Secreted proteins of rat adipose-derived versus bone marrow mesenchymal stem cells [1-197 of 395]

Conditioned media from rat mesenchymal stem cells grown from adipose tissue were compared with those from cells grown from bone marrow by label-free shotgun proteomics. Both cell types make extracellular matrix and paracrine factors, but the tissue of origin shapes which ones. The two populations were isolated and expanded separately, so differences in culture history cannot be fully separated from tissue of origin.

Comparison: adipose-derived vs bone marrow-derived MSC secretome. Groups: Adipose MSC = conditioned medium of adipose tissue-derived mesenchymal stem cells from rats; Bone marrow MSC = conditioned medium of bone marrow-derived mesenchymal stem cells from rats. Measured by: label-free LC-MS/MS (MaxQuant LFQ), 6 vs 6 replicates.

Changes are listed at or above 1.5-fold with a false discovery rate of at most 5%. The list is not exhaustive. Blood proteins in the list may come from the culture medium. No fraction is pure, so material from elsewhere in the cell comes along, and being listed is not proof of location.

Of 1005 proteins tested, 216 were higher and 179 lower in “Adipose MSC” than in “Bone marrow MSC”.

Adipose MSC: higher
Gene or accession	Accession	Description	Fold change	Same direction in
Igfbp2	P12843	Insulin-like growth factor-binding protein 2	91x	6/6
NP_446313.1	NP_446313.1	tenascin precursor	55x	6/6
NP_001178538.1	NP_001178538.1	laminin subunit alpha-5 precursor	19x	6/6
XP_006246623.1	XP_006246623.1	microfibril-associated glycoprotein 4 isoform X2	18x	6/6
XP_008761979.1	XP_008761979.1	tenascin isoform X1	18x	6/6
Ccl7	Q9QXY8	C-C motif chemokine 7	16x	6/6
Prelp	Q9EQP5	Prolargin	14x	6/6
Il1rl1	Q62611	Interleukin-1 receptor-like 1	14x	6/6
Dcbld2	Q91ZV2	Discoidin, CUB and LCCL domain-containing protein 2	10x	6/6
Ezr	P31977	Ezrin	10x	6/6
NP_036888.1	NP_036888.1	cation-independent mannose-6-phosphate receptor precursor	6.8x	6/6
Ccn3	Q9QZQ5	CCN family member 3	6.8x	6/6
XP_008774018.1	XP_008774018.1	fibulin-2 isoform X1	6.5x	6/6
Septin9	Q9QZR6	Septin-9	5.2x	6/6
Ecm1	Q62894	Extracellular matrix protein 1	5.1x	6/6
Clu	P05371	Clusterin	4.8x	6/6
Olr1	O70156	Oxidized low-density lipoprotein receptor 1	4.7x	6/6
Ccn1	Q9ES72	CCN family member 1	4.4x	6/6
XP_003749981.1	XP_003749981.1	collagen alpha-1(XV) chain	4.2x	6/6
XP_008760425.1	XP_008760425.1	fibrillin-1 isoform X1	4.1x	6/6
Akap12	Q5QD51	A-kinase anchor protein 12	4.1x	6/6
Gapdh	P04797	Glyceraldehyde-3-phosphate dehydrogenase	4.1x	6/6
Ldlr	P35952	Low-density lipoprotein receptor	3.9x	6/6
NP_001007733.1	NP_001007733.1	serpin B9	3.9x	6/6
XP_006244721.2	XP_006244721.2	glutathione S-transferase alpha-3 isoform X2	3.7x	6/6
Igfbp6	P35572	Insulin-like growth factor-binding protein 6	3.7x	6/6
Gstp1	P04906	Glutathione S-transferase P	3.7x	6/6
NP_001102290.2	NP_001102290.2	alpha-galactosidase A	3.6x	6/6
XP_008769639.1	XP_008769639.1	LOW QUALITY PROTEIN: collagen alpha-2(IV) chain isoform X2	3.6x	6/6
NP_001102114.1	NP_001102114.1	microfibrillar-associated protein 5 precursor	3.6x	6/6
Lgals3	P08699	Galectin-3	3.6x	6/6
Prdx6	O35244	Peroxiredoxin-6	3.6x	6/6
Ltbp2	O35806	Latent-transforming growth factor beta-binding protein 2	3.4x	6/6
Rpsa	P38983	Small ribosomal subunit protein uS2	3.3x	6/6
Gusb	P06760	Beta-glucuronidase	3.3x	6/6
NP_001121111.1	NP_001121111.1	glucosylceramidase precursor	3.3x	6/6
Ran/Rasl2-9	P62828	GTP-binding nuclear protein Ran	3.2x	6/6
NP_037219.1	NP_037219.1	CD81 antigen	3.2x	6/6
Vwa1	Q642A6	von Willebrand factor A domain-containing protein 1	3.1x	6/6
Cnn1	Q08290	Calponin-1	3.1x	6/6
XP_006243056.1	XP_006243056.1	neural cell adhesion molecule 1 isoform X6	3.1x	6/6
NP_001099476.1	NP_001099476.1	ubiquitin-conjugating enzyme E2 K	3x	6/6
Mfge8	P70490	Lactadherin	3x	6/6
Masp1	Q8CHN8	Mannan-binding lectin serine protease 1	2.9x	6/6
Dpysl2	P47942	Dihydropyrimidinase-related protein 2	2.9x	6/6
Fbln5	Q9WVH8	Fibulin-5	2.9x	6/6
Srpx	Q63769	Sushi repeat-containing protein SRPX	2.9x	6/6
Pkm	P11980	Pyruvate kinase PKM	2.8x	6/6
NP_001099311.1	NP_001099311.1	polymerase I and transcript release factor	2.8x	6/6
Rack1	P63245	Small ribosomal subunit protein RACK1	2.8x	6/6
Sod1	P07632	Superoxide dismutase [Cu-Zn]	2.8x	6/6
Itgb1	P49134	Integrin beta-1	2.7x	6/6
Serpine1	P20961	Plasminogen activator inhibitor 1	2.7x	6/6
Eef1a1/Eef1a2	P62630	Elongation factor 1-alpha 1	2.5x	6/6
Fhl1	Q9WUH4	Four and a half LIM domains protein 1	2.5x	6/6
NP_001100570.1	NP_001100570.1	collagen alpha-1(VIII) chain precursor	2.5x	6/6
Tubb5	P69897	Tubulin beta-5 chain	2.4x	6/6
Actc1/Acta1	P68035	Actin, alpha cardiac muscle 1	2.4x	6/6
Sars1	Q6P799	Serine--tRNA ligase, cytoplasmic	2.4x	6/6
XP_006243823.1	XP_006243823.1	protein shisa-5 isoform X2	2.4x	6/6
Igfbp3	P15473	Insulin-like growth factor-binding protein 3	2.4x	6/6
Grn	P23785	Progranulin	2.4x	6/6
Nid2	B5DFC9	Nidogen-2	2.4x	6/6
NP_955436.1	NP_955436.1	lysosomal alpha-mannosidase precursor	2.4x	6/6
Rps3	P62909	Small ribosomal subunit protein uS3	2.4x	6/6
XP_006231261.1	XP_006231261.1	very low-density lipoprotein receptor isoform X2	2.3x	6/6
Cfl1	P45592	Cofilin-1	2.3x	6/6
Fuca1	P17164	Tissue alpha-L-fucosidase	2.3x	6/6
Tuba1b/Tuba4a	Q6P9V9	Tubulin alpha-1B chain	2.3x	6/6
Ctsz	Q9R1T3	Cathepsin Z	2.3x	6/6
NP_001099544.1	NP_001099544.1	cytokine receptor-like factor 1 precursor	2.3x	6/6
Ddah1	O08557	N(G),N(G)-dimethylarginine dimethylaminohydrolase 1	2.3x	6/6
XP_006247967.1	XP_006247967.1	lysosomal alpha-glucosidase isoform X1	2.3x	6/6
NP_001028856.1	NP_001028856.1	T-complex protein 1 subunit zeta	2.3x	6/6
Map1b	P15205	Microtubule-associated protein 1B	2.3x	6/6
NP_001029243.1	NP_001029243.1	tropomyosin alpha-1 chain isoform Tpm1.3sm	2.3x	6/6
Ccn2	Q9R1E9	CCN family member 2	2.2x	6/6
XP_008773370.1	XP_008773370.1	NHL repeat-containing protein 3	2.2x	6/6
Actb	P60711	Actin, cytoplasmic 1	2.2x	6/6
XP_008769818.1	XP_008769818.1	serpin B6 isoform X1	2.2x	6/6
NP_955404.1	NP_955404.1	eukaryotic initiation factor 4A-I	2.2x	6/6

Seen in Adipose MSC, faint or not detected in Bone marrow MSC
Id	Accession	Protein name	Replicates detected
Msln	Q9ERA7	Mesothelin	6/6
Serpinb1a	Q4G075	Leukocyte elastase inhibitor A	6/6
Vcam1	P29534	Vascular cell adhesion protein 1	6/6
Des	P48675	Desmin	6/6
Rbp1	P02696	Retinol-binding protein 1	6/6
Ccl2	P14844	C-C motif chemokine 2	6/6
Cltb	P08082	Clathrin light chain B	6/6
Cryab	P23928	Alpha-crystallin B chain	6/6
NP_058841.1	NP_058841.1	mast cell protease 1 precursor	6/6
Tgm2	Q9WVJ6	Protein-glutamine gamma-glutamyltransferase 2	6/6
NP_579832.1	NP_579832.1	transmembrane glycoprotein NMB precursor	6/6
Igf1	P08025	Insulin-like growth factor 1	6/6
XP_006232619.1	XP_006232619.1	nestin-like, partial	6/6
XP_006255621.1	XP_006255621.1	cadherin-3 isoform X1	6/6
XP_230550.4	XP_230550.4	leucine-rich repeat neuronal protein 4	6/6
NP_036664.2	NP_036664.2	ceruloplasmin isoform 1 precursor	6/6
Vegfc	O35757	Vascular endothelial growth factor C	6/6
NP_001263641.1	NP_001263641.1	secreted frizzled-related protein 1 precursor	6/6
XP_008772505.1	XP_008772505.1	laminin subunit alpha-2 isoform X1	6/6
NP_113710.2	NP_113710.2	sialidase-1 precursor	5/6

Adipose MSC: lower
Id	Name	Fold change	Same direction in
Lum	Lumican	320x	6/6
NP_001127908.1	complement C1q tumor necrosis factor-related protein 3 precursor	190x	6/6
XP_006248295.1	target of Nesh-SH3 isoform X8	100x	6/6
NP_001100665.1	olfactomedin-like protein 2B precursor	67x	5/5
NP_001099551.1	tolloid-like protein 1 precursor	31x	6/6
Serpine2	Glia-derived nexin	15x	5/5
XP_006238331.1	pappalysin-1 isoform X1	13x	6/6
Clec11a	C-type lectin domain family 11 member A	10x	6/6
NP_001102210.1	cytoskeleton-associated protein 4	9.6x	6/6
Spp1	Osteopontin	8.9x	6/6
XP_006243321.1	cartilage intermediate layer protein 1 isoform X1	8.7x	4/4
XP_006232398.1	periostin isoform X2	7.8x	6/6
Pdgfrl	Platelet-derived growth factor receptor-like protein	6.5x	6/6
NP_001162609.1	thrombospondin-2 precursor	6.2x	6/6
Ca3	Carbonic anhydrase 3	5.4x	6/6
NP_077376.2	A disintegrin and metalloproteinase with thrombospondin motifs 1 precursor	5.2x	6/6
XP_215375.5	collagen alpha-1(VI) chain	5.1x	6/6
Fam3c	Protein FAM3C	4.8x	6/6
Fabp3	Fatty acid-binding protein, heart	4.8x	6/6
NP_001098103.1	semaphorin-3D	4.5x	6/6
Smpdl3a	Cyclic GMP-AMP phosphodiesterase SMPDL3A	4.4x	6/6
NP_001099776.1	inactive carboxypeptidase-like protein X2 precursor	4.2x	6/6
Pfn2	Profilin-2	4.1x	6/6
NP_001094211.1	collagen alpha-2(VI) chain precursor	3.9x	6/6
Fmod	Fibromodulin	3.5x	6/6
Col11a1	Collagen alpha-1(XI) chain	3.4x	6/6
Dcn	Decorin	3.4x	6/6
Npr3	Atrial natriuretic peptide receptor 3	3.4x	6/6
XP_003752892.1	glypican-6 isoform X1	3.3x	6/6
NP_001013080.1	thrombospondin-1 precursor	3.2x	6/6
Lhpp	Phospholysine phosphohistidine inorganic pyrophosphate phosphatase	3.1x	5/5
S100a4	Protein S100-A4	3.1x	6/6
Itgbl1	Integrin beta-like protein 1	3x	6/6
Gpc1	Glypican-1	2.9x	6/6
NP_001101198.1	rap1 GTPase-GDP dissociation stimulator 1	2.8x	6/6
NP_001099890.2	A disintegrin and metalloproteinase with thrombospondin motifs 12 precursor	2.8x	6/6
Cpe	Carboxypeptidase E	2.7x	6/6
Col1a1	Collagen alpha-1(I) chain	2.7x	6/6
Cspg4	Chondroitin sulfate proteoglycan 4	2.7x	6/6
Srpx2	Sushi repeat-containing protein SRPX2	2.7x	6/6
XP_008759460.1	thrombospondin-3	2.7x	6/6
NP_445940.1	collagen alpha-2(V) chain precursor	2.7x	6/6
Nrp2	Neuropilin-2	2.6x	6/6
NP_001004215.1	peptidyl-prolyl cis-trans isomerase C precursor	2.6x	6/6
XP_006255121.1	cadherin-11 isoform X1	2.6x	6/6
Lamb2	Laminin subunit beta-2	2.6x	6/6
Fndc1	Fibronectin type III domain-containing protein 1	2.6x	6/6
XP_001060689.2	collagen alpha-1(XII) chain isoform X2	2.6x	6/6
NP_757376.2	complement C2 precursor	2.6x	6/6
Vim	Vimentin	2.5x	6/6
Bcat1	Branched-chain-amino-acid aminotransferase, cytosolic	2.4x	6/6
Casq2	Calsequestrin-2	2.4x	6/6
XP_233542.4	collagen alpha-2(VIII) chain	2.4x	6/6
XP_006233935.1	collagen alpha-1(V) chain isoform X1	2.4x	6/6
Col1a2	Collagen alpha-2(I) chain	2.4x	6/6
NP_114014.1	fibrillin-2 precursor	2.4x	6/6
NP_001157775.1	plectin isoform 1d	2.4x	6/6
XP_008771667.1	plastin-3 isoform X1	2.3x	6/6
XP_008760920.1	semaphorin-3E isoform X1	2.3x	6/6
Mmp2	72 kDa type IV collagenase	2.3x	6/6
Lxn	Latexin	2.3x	6/6
Galnt10	Polypeptide N-acetylgalactosaminyltransferase 10	2.3x	6/6
Pam	Peptidylglycine alpha-amidating monooxygenase	2.2x	6/6
NP_001071053.1	protein canopy homolog 2 precursor	2.2x	6/6
NP_001014142.1	peptidyl-prolyl cis-trans isomerase FKBP10 precursor	2.2x	6/6
NP_620244.1	cadherin-13 precursor	2.2x	6/6
Col5a1	Collagen alpha-1(V) chain	2.2x	6/6
NP_001101336.1	lysyl oxidase homolog 3 precursor	2.2x	6/6
NP_001014790.1	retinoic acid receptor responder protein 1 precursor	2.2x	6/6
Uso1	General vesicular transport factor p115	2.1x	6/6
XP_008764201.1	collagen alpha-3(V) chain isoform X1	2.1x	6/6
Q00715	Histone H2B type 1	2.1x	6/6
Glud1	Glutamate dehydrogenase 1, mitochondrial	2.1x	6/6
Tgfb1	Transforming growth factor beta-1 proprotein	2.1x	6/6
NP_001101892.1	plexin domain-containing protein 2 precursor	2.1x	6/6
XP_008772199.1	LOW QUALITY PROTEIN: uncharacterized protein LOC100910366	2.1x	6/6
XP_008768399.1	protein NOXP20 isoform X2	2.1x	6/6
Cmpk1	UMP-CMP kinase	2.1x	6/6
Anxa1	Annexin A1	2.1x	6/6
XP_006245214.1	fibronectin isoform X3	2.1x	6/6

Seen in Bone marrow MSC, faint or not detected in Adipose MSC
Id	Protein name	Replicates detected
XP_236674.5	sushi domain-containing protein 5 isoform X1	6/6
Acan	Aggrecan core protein	6/6
NP_569093.2	complement factor H precursor	6/6
XP_006252482.1	BTB/POZ domain-containing protein KCTD12	6/6
XP_008773978.1	LOW QUALITY PROTEIN: protein NDNF isoform X1	6/6
Grem1	Gremlin-1	5/6
NP_445941.2	collagen alpha-1(XVIII) chain precursor	6/6
XP_008760283.1	inactive serine protease PAMR1 isoform X1	6/6
Comp	Cartilage oligomeric matrix protein	6/6
XP_006252964.1	cartilage intermediate layer protein 2 isoform X1	6/6
XP_006225442.1	receptor-type tyrosine-protein phosphatase delta isoform X32	6/6
Col2a1	Collagen alpha-1(II) chain	6/6
Thy1	Thy-1 membrane glycoprotein	5/6
XP_343108.4	HHIP-like protein 1	5/6
NP_058829.1	thrombospondin-4 precursor	5/6
Oxct1	Succinyl-CoA:3-ketoacid coenzyme A transferase 1, mitochondrial	5/6

Medium from bone marrow cells contains cartilage matrix proteins (aggrecan, type II collagen, COMP, CILP-2) that were not detected in the adipose-derived medium, and it has much more lumican, CILP-1 and osteopontin. This points to a chondro-osteogenic leaning of the marrow cells. Adipose-derived cells release more IGFBP2, tenascin, chemokines CCL2 and CCL7, IGF1 and VCAM1, and mast cell protease 1 was found only in their medium, which may reflect a few mast cells carried over from the stromal isolate.